Staphylococcus aureus Signal transduction protein TRAP (SAUSA300_2543)

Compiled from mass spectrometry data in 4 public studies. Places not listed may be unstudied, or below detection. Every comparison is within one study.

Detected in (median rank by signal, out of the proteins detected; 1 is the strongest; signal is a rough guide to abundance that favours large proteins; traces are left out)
* cultured cells; no. 1200 of 1900 (1 study)

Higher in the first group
* cells of Staphylococcus aureus USA300 LAC grown in TSB | 6 h vs 3 h of growth | 2.5x (n=4)
* cells of Staphylococcus aureus USA300 LAC grown in TSB | 16 h vs 3 h of growth | 3.3x (n=4)

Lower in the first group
* Staphylococcus aureus USA300 Lac (JE2) cells | 6 µM L15 (5 h) vs DMSO | 2.9x (n=4)
* Staphylococcus aureus USA300 JE2 cultures in BHI broth | cefazolin (16 µg/mL) vs untreated | 2.1x (n=3)
* Staphylococcus aureus JE2 (MRSA) cultures grown on agar | growth on bovine serum vs growth on BHI | 1.7x (n=5)
* Staphylococcus aureus JE2 (MRSA) cultures grown on agar | growth in milk vs growth on BHI | quantified only in BHI (n=5)